## ERDJ3B (DnaJ protein ERDJ3B), Arabidopsis thaliana

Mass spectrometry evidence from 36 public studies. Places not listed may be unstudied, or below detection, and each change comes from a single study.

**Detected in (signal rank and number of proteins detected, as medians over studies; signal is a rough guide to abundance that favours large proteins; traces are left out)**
mature pollen — rank 760 of 3700 (1 study)
seedling — rank 1600 of 5000 (10 studies, middle half 1300 to 2900)
cell suspension culture — rank 1600 of 4800 (1 study)
cultured cells — rank 1500 of 3500 (3 studies, 1400 to 3500)
root — rank 2300 of 7600 (3 studies, 1700 to 4700)
dry seed — rank 1500 of 2800 (1 study)
leaf — rank 1900 of 3500 (4 studies, 1800 to 2300)
whole plant — rank 2300 of 4600 (5 studies, 1700 to 4300)
rosette — rank 2800 of 4600 (2 studies, 2500 to 3100)
seed — rank 3700 of 7800 (1 study)

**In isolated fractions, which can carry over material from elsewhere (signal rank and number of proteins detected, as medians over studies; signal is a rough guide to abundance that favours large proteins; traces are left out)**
inflorescence, nuclei-enriched extract — rank 570 of 3200 (1 study)

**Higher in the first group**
amiNAA10 knockdown vs wild type [leaves of Arabidopsis thaliana]: 1.6-fold (n=3)
pNHP1 line vs wild type [leaves of 28-day-old Arabidopsis thaliana plants]: 2.5-fold (n=3)
pNHP2 line vs wild type [leaves of 28-day-old Arabidopsis thaliana plants]: 2.8-fold (n=3)
gnat7 knockout vs wild type [rosette leaves of 7-week-old Arabidopsis thaliana Col-0 plants grown in short days]: 1.7-fold (n=4)
lincomycin vs untreated, in Col-0 [6-day-old Arabidopsis thaliana Col-0 seedlings]: 2.1-fold (n=3)
nitrogen starvation vs control with nitrogen, in atg7 knockout [Arabidopsis thaliana plants]: 2.7-fold (n=4)

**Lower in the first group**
imbibed (48 h) vs after-ripened seeds, monosomal fraction [seeds of Arabidopsis thaliana accession Cvi-0]: 3.3-fold (n=3)
48 h white light vs 0 h (etiolated) [whole seedlings of Arabidopsis thaliana Col-0 grown 3 days in the dark]: 1.6-fold (n=3)
72 h white light vs 0 h (etiolated) [whole seedlings of Arabidopsis thaliana Col-0 grown 3 days in the dark]: 1.6-fold (n=3)
96 h white light vs 0 h (etiolated) [whole seedlings of Arabidopsis thaliana Col-0 grown 3 days in the dark]: 1.5-fold (n=3)
nitrogen starvation vs control with nitrogen, in atg5 knockout [Arabidopsis thaliana plants]: 5-fold (n=4)
nitrogen starvation vs control with nitrogen, in atg8 nine-gene mutant [Arabidopsis thaliana plants]: 6.6-fold (n=4)

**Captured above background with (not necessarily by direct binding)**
SPL-GFP anti-GFP pull-down vs input [anti-GFP pull-downs from nuclear extracts of induced inflorescences of Arabidopsis thaliana pSPL:SPL-GFP pAP1:AP1-GR ap1 cal plants at 9 days after induction vs nuclear extracts of induced inflorescences of Arabidopsis thaliana pSPL:SPL-GFP pAP1:AP1-GR ap1 cal plants at 9 days after induction]: 4.2-fold (n=4)